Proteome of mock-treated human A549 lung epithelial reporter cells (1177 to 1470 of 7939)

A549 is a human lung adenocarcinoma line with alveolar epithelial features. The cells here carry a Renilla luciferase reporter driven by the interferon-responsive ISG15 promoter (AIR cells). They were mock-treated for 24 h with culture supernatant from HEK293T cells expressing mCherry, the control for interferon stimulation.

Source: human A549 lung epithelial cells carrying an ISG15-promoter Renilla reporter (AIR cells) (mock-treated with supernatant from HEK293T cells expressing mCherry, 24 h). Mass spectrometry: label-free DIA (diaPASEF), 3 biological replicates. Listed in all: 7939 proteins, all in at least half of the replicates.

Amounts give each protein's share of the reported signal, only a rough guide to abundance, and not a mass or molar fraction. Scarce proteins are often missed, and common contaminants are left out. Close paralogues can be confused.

Rank,Gene name,Description,Abundance (%)
1177,PSMA7,Proteasome subunit alpha type-7,0.016
1178,RHPN2,Rhophilin-2,0.016
1179,NDUFS5,NADH dehydrogenase [ubiquinone] iron-sulfur protein 5,0.016
1180,ATXN10,Ataxin-10,0.016
1181,CREB1,Cyclic AMP-responsive element-binding protein 1,0.016
1182,PRKACA,cAMP-dependent protein kinase catalytic subunit alpha,0.016
1183,MTREX,Exosome RNA helicase MTR4,0.016
1184,UBAP2,Ubiquitin-associated protein 2,0.016
1185,NT5C2,Cytosolic purine 5'-nucleotidase,0.016
1186,COASY,Bifunctional coenzyme A synthase,0.016
1187,TUBB4A,Tubulin beta-4A chain,0.016
1188,NAGK,N-acetyl-D-glucosamine kinase,0.016
1189,TMEM123,Porimin,0.016
1190,RTN4RL2,Reticulon-4 receptor-like 2,0.016
1191,FIP1L1,Pre-mRNA 3'-end-processing factor FIP1,0.016
1192,MRPS21,Small ribosomal subunit protein bS21m,0.016
1193,HDAC8,Histone deacetylase 8,0.016
1194,PPP3CA,Protein phosphatase 3 catalytic subunit alpha,0.016
1195,TPM1,Tropomyosin alpha-1 chain,0.016
1196,DPM1,Dolichol-phosphate mannosyltransferase subunit 1,0.016
1197,SF3A3,Splicing factor 3A subunit 3,0.016
1198,PSMB2,Proteasome subunit beta type-2,0.016
1199,CSE1L,Exportin-2,0.016
1200,TMEM109,Voltage-gated monoatomic cation channel TMEM109,0.016
1201,RDX,Radixin,0.016
1202,MSH2,DNA mismatch repair protein Msh2,0.016
1203,TSNAX,Translin-associated protein X,0.016
1204,EIF3M,Eukaryotic translation initiation factor 3 subunit M,0.016
1205,ACACA,Acetyl-CoA carboxylase 1,0.016
1206,TBC1D15,TBC1 domain family member 15,0.016
1207,EPS8L2,Epidermal growth factor receptor kinase substrate 8-like protein 2,0.016
1208,IGF2BP3,Insulin-like growth factor 2 mRNA-binding protein 3,0.016
1209,HGD,"Homogentisate 1,2-dioxygenase",0.016
1210,CPSF6,Cleavage and polyadenylation specificity factor subunit 6,0.016
1211,FAM114A1,Protein NOXP20,0.016
1212,IGFBP4,Insulin-like growth factor-binding protein 4,0.016
1213,LSM6,U6 snRNA-associated Sm-like protein LSm6,0.016
1214,TJP1,Tight junction protein 1,0.016
1215,LMCD1,LIM and cysteine-rich domains protein 1,0.016
1216,EIF2AK2,"Interferon-induced, double-stranded RNA-activated protein kinase",0.016
1217,MESD,LRP chaperone MESD,0.016
1218,AGFG1,Arf-GAP domain and FG repeat-containing protein 1,0.016
1219,MCM3,DNA replication licensing factor MCM3,0.016
1220,CORO1B,Coronin-1B,0.016
1221,CAD,Multifunctional protein CAD,0.016
1222,TPD52L1,Tumor protein D53,0.016
1223,ELAC2,Zinc phosphodiesterase ELAC protein 2,0.016
1224,SAR1B,Small COPII coat GTPase SAR1B,0.016
1225,ABCE1,ATP-binding cassette sub-family E member 1,0.016
1226,CTSB,Cathepsin B,0.016
1227,NOP2,28S rRNA (cytosine(4447)-C(5))-methyltransferase,0.016
1228,HSPE1,"10 kDa heat shock protein, mitochondrial",0.016
1229,AK3,"GTP:AMP phosphotransferase AK3, mitochondrial",0.016
1230,GNPDA1,Glucosamine-6-phosphate deaminase 1,0.016
1231,ARFIP1,Arfaptin-1,0.016
1232,AGFG2,Arf-GAP domain and FG repeat-containing protein 2,0.016
1233,DHRS7,Dehydrogenase/reductase SDR family member 7,0.016
1234,B4GALT5,"Beta-1,4-galactosyltransferase 5",0.016
1235,NDUFS1,"NADH-ubiquinone oxidoreductase 75 kDa subunit, mitochondrial",0.016
1236,TFAM,"Transcription factor A, mitochondrial",0.015
1237,TGM2,Protein-glutamine gamma-glutamyltransferase 2,0.015
1238,AAMP,Angio-associated migratory cell protein,0.015
1239,ACAT1,"Acetyl-CoA acetyltransferase, mitochondrial",0.015
1240,STK26,Serine/threonine-protein kinase 26,0.015
1241,DNM2,Dynamin-2,0.015
1242,NUP54,Nucleoporin p54,0.015
1243,DYNC1LI1,Cytoplasmic dynein 1 light intermediate chain 1,0.015
1244,FAH,Fumarylacetoacetase,0.015
1245,VPS25,Vacuolar protein-sorting-associated protein 25,0.015
1246,SGPL1,Sphingosine-1-phosphate lyase 1,0.015
1247,ARPC5L,Actin-related protein 2/3 complex subunit 5-like protein,0.015
1248,NDUFS7,"NADH dehydrogenase [ubiquinone] iron-sulfur protein 7, mitochondrial",0.015
1249,ARHGEF1,Rho guanine nucleotide exchange factor 1,0.015
1250,SRP68,Signal recognition particle subunit SRP68,0.015
1251,SLC16A1,Monocarboxylate transporter 1,0.015
1252,WDR77,Methylosome protein WDR77,0.015
1253,COX7A2L,"Cytochrome c oxidase subunit 7A2-like, mitochondrial",0.015
1254,RPF1,Ribosome production factor 1,0.015
1255,NOB1,RNA-binding protein NOB1,0.015
1256,CARS1,"Cysteine--tRNA ligase, cytoplasmic",0.015
1257,IPO5,Importin-5,0.015
1258,TMED9,Transmembrane emp24 domain-containing protein 9,0.015
1259,LRRC40,Leucine-rich repeat-containing protein 40,0.015
1260,RPL34,Large ribosomal subunit protein eL34,0.015
1261,EIF4A3,Eukaryotic initiation factor 4A-III,0.015
1262,MAPK14,Mitogen-activated protein kinase 14,0.015
1263,POR,NADPH--cytochrome P450 reductase,0.015
1264,TXNL1,Thioredoxin-like protein 1,0.015
1265,POLR2H,"DNA-directed RNA polymerases I, II, and III subunit RPABC3",0.015
1266,ITGA3,Integrin alpha-3,0.015
1267,UBE2H,Ubiquitin-conjugating enzyme E2 H,0.015
1268,EDF1,Endothelial differentiation-related factor 1,0.015
1269,AHCYL1,S-adenosylhomocysteine hydrolase-like protein 1,0.015
1270,RRP9,U3 small nucleolar RNA-interacting protein 2,0.015
1271,ARPC2,Actin-related protein 2/3 complex subunit 2,0.015
1272,CLPX,"ATP-dependent clpX-like chaperone, mitochondrial",0.015
1273,WASHC2A,WASH complex subunit 2A,0.015
1274,PGRMC2,Membrane-associated progesterone receptor component 2,0.015
1275,SMC4,Structural maintenance of chromosomes protein 4,0.015
1276,KIF2A,Kinesin-like protein KIF2A,0.015
1277,TCEA1,Transcription elongation factor A protein 1,0.015
1278,PRXL2A,Peroxiredoxin-like 2A,0.015
1279,ELF3,ETS-related transcription factor Elf-3,0.015
1280,CSNK2A1,Casein kinase II subunit alpha,0.015
1281,GNG12,Guanine nucleotide-binding protein G(I)/G(S)/G(O) subunit gamma-12,0.015
1282,GALK2,N-acetylgalactosamine kinase,0.015
1283,IMPA2,Inositol monophosphatase 2,0.015
1284,PLPBP,Pyridoxal phosphate homeostasis protein,0.015
1285,PPP1R12A,Protein phosphatase 1 regulatory subunit 12A,0.015
1286,NDUFB9,NADH dehydrogenase [ubiquinone] 1 beta subcomplex subunit 9,0.015
1287,RAD23A,UV excision repair protein RAD23 homolog A,0.015
1288,NCAPH,Condensin complex subunit 2,0.015
1289,ACAA1,"3-ketoacyl-CoA thiolase, peroxisomal",0.015
1290,RFT1,Man(5)GlcNAc(2)-PP-dolichol translocation protein RFT1,0.015
1291,PSMD2,26S proteasome non-ATPase regulatory subunit 2,0.015
1292,WASHC2C,WASH complex subunit 2C,0.015
1293,LCLAT1,Lysocardiolipin acyltransferase 1,0.015
1294,CSNK2B,Casein kinase II subunit beta,0.015
1295,MAP1B,Microtubule-associated protein 1B,0.015
1296,MRPL57,Large ribosomal subunit protein mL63,0.015
1297,MCM5,DNA replication licensing factor MCM5,0.015
1298,UROD,Uroporphyrinogen decarboxylase,0.015
1299,CPOX,"Oxygen-dependent coproporphyrinogen-III oxidase, mitochondrial",0.015
1300,RPS6KA3,Ribosomal protein S6 kinase alpha-3,0.015
1301,COPA,Coatomer subunit alpha,0.015
1302,EIF3H,Eukaryotic translation initiation factor 3 subunit H,0.015
1303,KPNA1,Importin subunit alpha-5,0.015
1304,NIBAN2,Protein Niban 2,0.015
1305,AKT2,RAC-beta serine/threonine-protein kinase,0.015
1306,NTMT1,N-terminal Xaa-Pro-Lys N-methyltransferase 1,0.015
1307,ELAVL1,ELAV-like protein 1,0.015
1308,ENDOD1,Endonuclease domain-containing 1 protein,0.015
1309,RBKS,Ribokinase,0.015
1310,SRRM2,Serine/arginine repetitive matrix protein 2,0.015
1311,PCK2,"Phosphoenolpyruvate carboxykinase [GTP], mitochondrial",0.015
1312,NOC4L,Nucleolar complex protein 4 homolog,0.015
1313,SLC25A12,"Electrogenic aspartate/glutamate antiporter SLC25A12, mitochondrial",0.015
1314,BSG,Basigin,0.015
1315,WARS1,"Tryptophan--tRNA ligase, cytoplasmic",0.015
1316,EIF3I,Eukaryotic translation initiation factor 3 subunit I,0.015
1317,HSD17B10,3-hydroxyacyl-CoA dehydrogenase type-2,0.015
1318,NCLN,BOS complex subunit NCLN,0.015
1319,ARL6IP6,ADP-ribosylation factor-like protein 6-interacting protein 6,0.015
1320,NCSTN,Nicastrin,0.015
1321,SMN1,Survival motor neuron protein,0.015
1322,ARPC4,Actin-related protein 2/3 complex subunit 4,0.015
1323,TCEAL4,Transcription elongation factor A protein-like 4,0.015
1324,DNAJC7,DnaJ homolog subfamily C member 7,0.015
1325,GBA1,Lysosomal acid glucosylceramidase,0.015
1326,NUCB1,Nucleobindin-1,0.015
1327,RPL35A,Large ribosomal subunit protein eL33,0.015
1328,GNAI2,Guanine nucleotide-binding protein G(i) subunit alpha-2,0.015
1329,HACD3,Very-long-chain (3R)-3-hydroxyacyl-CoA dehydratase 3,0.015
1330,XRN2,5'-3' exoribonuclease 2,0.015
1331,QDPR,Dihydropteridine reductase,0.015
1332,UNG,Uracil-DNA glycosylase,0.015
1333,GSR,"Glutathione reductase, mitochondrial",0.015
1334,CLDN2,Claudin-2,0.015
1335,DDX6,Probable ATP-dependent RNA helicase DDX6,0.014
1336,TRIM16,Tripartite motif-containing protein 16,0.014
1337,VBP1,Prefoldin subunit 3,0.014
1338,DHFR,Dihydrofolate reductase,0.014
1339,ZMPSTE24,CAAX prenyl protease 1 homolog,0.014
1340,CCDC43,Coiled-coil domain-containing protein 43,0.014
1341,TUBG1,Tubulin gamma-1 chain,0.014
1342,TMEM97,Sigma intracellular receptor 2,0.014
1343,APPL1,DCC-interacting protein 13-alpha,0.014
1344,ECI2,Enoyl-CoA delta isomerase 2,0.014
1345,ERMP1,Endoplasmic reticulum metallopeptidase 1,0.014
1346,IDE,Insulin-degrading enzyme,0.014
1347,GULP1,PTB domain-containing engulfment adapter protein 1,0.014
1348,IDH3B,"Isocitrate dehydrogenase [NAD] subunit beta, mitochondrial",0.014
1349,NELFA,Negative elongation factor A,0.014
1350,SHOC2,Leucine-rich repeat protein SHOC-2,0.014
1351,PPM1G,Protein phosphatase 1G,0.014
1352,TMA16,Translation machinery-associated protein 16,0.014
1353,RARS1,"Arginine--tRNA ligase, cytoplasmic",0.014
1354,PAFAH1B1,Platelet-activating factor acetylhydrolase IB subunit beta,0.014
1355,NUDC,Nuclear migration protein nudC,0.014
1356,DBN1,Drebrin,0.014
1357,EXOSC10,Exosome complex component 10,0.014
1358,HCFC1,Host cell factor 1,0.014
1359,DPP3,Dipeptidyl peptidase 3,0.014
1360,GSN,Gelsolin,0.014
1361,NDUFB6,NADH dehydrogenase [ubiquinone] 1 beta subcomplex subunit 6,0.014
1362,CLINT1,Clathrin interactor 1,0.014
1363,PDCD6IP,Programmed cell death 6-interacting protein,0.014
1364,SCP2,Sterol carrier protein 2,0.014
1365,STRN,Striatin,0.014
1366,ESYT1,Extended synaptotagmin-1,0.014
1367,COX6C,Cytochrome c oxidase subunit 6C,0.014
1368,HNRNPUL2,Heterogeneous nuclear ribonucleoprotein U-like protein 2,0.014
1369,SRP54,Signal recognition particle subunit SRP54,0.014
1370,FN3KRP,Ketosamine-3-kinase,0.014
1371,RO60,RNA-binding protein RO60,0.014
1372,FUCA1,Tissue alpha-L-fucosidase,0.014
1373,DDX19A,ATP-dependent RNA helicase DDX19A,0.014
1374,TEX264,Testis-expressed protein 264,0.014
1375,ENO3,Beta-enolase,0.014
1376,CLPP,"ATP-dependent Clp protease proteolytic subunit, mitochondrial",0.014
1377,ASNS,Asparagine synthetase [glutamine-hydrolyzing],0.014
1378,PSME3IP1,PSME3-interacting protein,0.014
1379,H2BC12,Histone H2B type 1-K,0.014
1380,MPHOSPH10,U3 small nucleolar ribonucleoprotein protein MPP10,0.014
1381,ABCF1,ATP-binding cassette sub-family F member 1,0.014
1382,MSH6,DNA mismatch repair protein Msh6,0.014
1383,EXOSC1,Exosome complex component CSL4,0.014
1384,NDUFS6,"NADH dehydrogenase [ubiquinone] iron-sulfur protein 6, mitochondrial",0.014
1385,PDRG1,p53 and DNA damage-regulated protein 1,0.014
1386,RBM12,RNA-binding protein 12,0.014
1387,BIN1,Myc box-dependent-interacting protein 1,0.014
1388,RCN2,Reticulocalbin-2,0.014
1389,FUBP3,Far upstream element-binding protein 3,0.014
1390,P4HA2,Prolyl 4-hydroxylase subunit alpha-2,0.014
1391,MRPL17,Large ribosomal subunit protein bL17m,0.014
1392,BRIX1,Ribosome biogenesis protein BRX1 homolog,0.014
1393,BPNT1,"3'(2'),5'-bisphosphate nucleotidase 1",0.014
1394,PEX14,Peroxisomal membrane protein PEX14,0.014
1395,SH3GLB2,Endophilin-B2,0.014
1396,GAR1,H/ACA ribonucleoprotein complex subunit 1,0.014
1397,CEBPB,CCAAT/enhancer-binding protein beta,0.014
1398,TPBG,Trophoblast glycoprotein,0.014
1399,PEF1,Peflin,0.014
1400,MAP1LC3B2,Microtubule-associated protein 1 light chain 3 beta 2,0.014
1401,COPS4,COP9 signalosome complex subunit 4,0.014
1402,ACOT1,Acyl-coenzyme A thioesterase 1,0.014
1403,UBTF,Nucleolar transcription factor 1,0.014
1404,PRMT3,Protein arginine N-methyltransferase 3,0.014
1405,KCT2,Keratinocyte-associated transmembrane protein 2,0.014
1406,COMT,Catechol O-methyltransferase,0.014
1407,NDRG3,Protein NDRG3,0.014
1408,MRPS23,Small ribosomal subunit protein mS23,0.014
1409,ATP2B1,Plasma membrane calcium-transporting ATPase 1,0.014
1410,DDB1,DNA damage-binding protein 1,0.014
1411,SRP72,Signal recognition particle subunit SRP72,0.014
1412,GPD2,"Glycerol-3-phosphate dehydrogenase, mitochondrial",0.014
1413,UBFD1,Ubiquitin domain-containing protein UBFD1,0.014
1414,PGAM5,"Serine/threonine-protein phosphatase PGAM5, mitochondrial",0.014
1415,BAZ1B,Tyrosine-protein kinase BAZ1B,0.014
1416,RNASEH2C,Ribonuclease H2 subunit C,0.014
1417,GPX8,Probable glutathione peroxidase 8,0.014
1418,HGS,Hepatocyte growth factor-regulated tyrosine kinase substrate,0.014
1419,MYO1E,Unconventional myosin-Ie,0.014
1420,GPC1,Glypican-1,0.014
1421,ACYP1,Acylphosphatase-1,0.014
1422,HS1BP3,HCLS1-binding protein 3,0.014
1423,C15orf40,UPF0235 protein C15orf40,0.014
1424,HMGA1,High mobility group protein HMG-I/HMG-Y,0.014
1425,RPA3,Replication protein A 14 kDa subunit,0.014
1426,FNTB,Protein farnesyltransferase subunit beta,0.014
1427,GGT3P,Putative glutathione hydrolase 3 proenzyme,0.014
1428,COPG1,Coatomer subunit gamma-1,0.014
1429,SUPT5H,Transcription elongation factor SPT5,0.014
1430,RBM14,RNA-binding protein 14,0.014
1431,GLUD1,"Glutamate dehydrogenase 1, mitochondrial",0.014
1432,NAF1,H/ACA ribonucleoprotein complex non-core subunit NAF1,0.014
1433,AAAS,Aladin,0.014
1434,TMED1,Transmembrane emp24 domain-containing protein 1,0.014
1435,GLB1,Beta-galactosidase,0.014
1436,CYP2S1,Cytochrome P450 2S1,0.014
1437,MCTS1,Malignant T-cell-amplified sequence 1,0.014
1438,FN1,Fibronectin,0.014
1439,ECI1,"Enoyl-CoA delta isomerase 1, mitochondrial",0.014
1440,POP7,Ribonuclease P protein subunit p20,0.014
1441,ADA,Adenosine deaminase,0.014
1442,GNAS,Guanine nucleotide-binding protein G(s) subunit alpha isoforms XLas,0.013
1443,SCO1,"Protein SCO1 homolog, mitochondrial",0.013
1444,AP3M1,AP-3 complex subunit mu-1,0.013
1445,CHORDC1,Cysteine and histidine-rich domain-containing protein 1,0.013
1446,LSM12,Protein LSM12,0.013
1447,ATP5MJ,"ATP synthase F(0) complex subunit j, mitochondrial",0.013
1448,SH3KBP1,SH3 domain-containing kinase-binding protein 1,0.013
1449,RRM1,Ribonucleoside-diphosphate reductase large subunit,0.013
1450,BROX,BRO1 domain-containing protein BROX,0.013
1451,LETM1,Mitochondrial proton/calcium exchanger protein,0.013
1452,USP39,Ubiquitin carboxyl-terminal hydrolase 39,0.013
1453,PABPC4,Polyadenylate-binding protein 4,0.013
1454,CCDC47,PAT complex subunit CCDC47,0.013
1455,DNPEP,Aspartyl aminopeptidase,0.013
1456,SFN,14-3-3 protein sigma,0.013
1457,SULT1A3,Sulfotransferase 1A3,0.013
1458,RFC4,Replication factor C subunit 4,0.013
1459,SRRT,Serrate RNA effector molecule homolog,0.013
1460,ATG3,Ubiquitin-like-conjugating enzyme ATG3,0.013
1461,MRPS5,Small ribosomal subunit protein uS5m,0.013
1462,PRMT1,Protein arginine N-methyltransferase 1,0.013
1463,LAS1L,Ribosomal biogenesis protein LAS1L,0.013
1464,COPB2,Coatomer subunit beta',0.013
1465,NOSIP,Nitric oxide synthase-interacting protein,0.013
1466,GINS4,DNA replication complex GINS protein SLD5,0.013
1467,PEPD,Xaa-Pro dipeptidase,0.013
1468,ETHE1,"Persulfide dioxygenase ETHE1, mitochondrial",0.013
1469,CNOT3,CCR4-NOT transcription complex subunit 3,0.013
1470,CAP1,Adenylyl cyclase-associated protein 1,0.013